Title: Protein SIX6OS1 (Six6os1) in Mus musculus

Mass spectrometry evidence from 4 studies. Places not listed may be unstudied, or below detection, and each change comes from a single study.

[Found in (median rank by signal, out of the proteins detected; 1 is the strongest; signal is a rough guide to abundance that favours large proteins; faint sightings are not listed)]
• round spermatids	no. 2800 of 7000 (1 study)
• spermatocytes	no. 4200 of 7000 (1 study)
• testis	no. 5400 of 8500 (2 studies, 5400 to 5500)

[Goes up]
• sorted male germ cells from mouse testis | zygotene vs leptotene spermatocytes | 10× (n=3)

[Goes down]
• sorted male germ cells from mouse testis | early diplotene vs late pachytene spermatocytes | 1.6× (n=3)

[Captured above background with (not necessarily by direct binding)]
• anti-FLAG pull-downs from testis nuclear extracts of adult mice | Flag-EZH1 pull-down vs untagged control | 2.1× (n=3)
• anti-FLAG pull-downs from testis nuclear extracts of adult mice | Flag-EZH2 pull-down vs untagged control | 2.6× (n=2)